Chlamydomonas reinhardtii CHLRE_02g144500v5, (1 of 5) PTHR10288 - KH DOMAIN CONTAINING RNA BINDING PROTEIN

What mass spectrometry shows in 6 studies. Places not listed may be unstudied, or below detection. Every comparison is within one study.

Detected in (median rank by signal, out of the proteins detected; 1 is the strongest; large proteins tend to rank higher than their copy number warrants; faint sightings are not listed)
• cultured cells: no. 2500 of 4500 (4 studies, 2300 to 3600)

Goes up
• Chlamydomonas reinhardtii cells grown photoautotrophically in TP medium (strains CC-124, CC-125 and CC-4375 IFT46::YFP) | high light for 24 h vs normal light | 1.7× (n=12)
• Chlamydomonas reinhardtii CC-4349 cells grown photoautotrophically | very low CO2 (24 h) vs high CO2, in wild type | 1.6× (n=6)

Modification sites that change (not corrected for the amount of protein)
• S345 phosphorylation (CHLRE_02g144500v5): Chlamydomonas reinhardtii cells grown photoautotrophically in TP medium (strains CC-124, CC-125 and CC-4375 IFT46::YFP) | high light for 24 h vs normal light | 2.7× higher (n=12)